**Putative hydroxyacylglutathione hydrolase (PA14_41080), Pseudomonas aeruginosa**

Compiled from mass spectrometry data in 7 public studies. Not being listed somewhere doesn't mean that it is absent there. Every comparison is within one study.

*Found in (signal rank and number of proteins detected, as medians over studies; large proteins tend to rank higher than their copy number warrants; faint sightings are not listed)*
* pellicle biofilm — rank 550 of 1800 (1 study)
* cultured cells — rank 1300 of 2600 (6 studies, 800 to 1400)

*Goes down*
* Pseudomonas aeruginosa PA14 liquid cultures | 3 h vs 1 h of growth | 1.7x (n=4)
* Pseudomonas aeruginosa PA14 liquid cultures | 6 h vs 1 h of growth | 1.5x (n=4)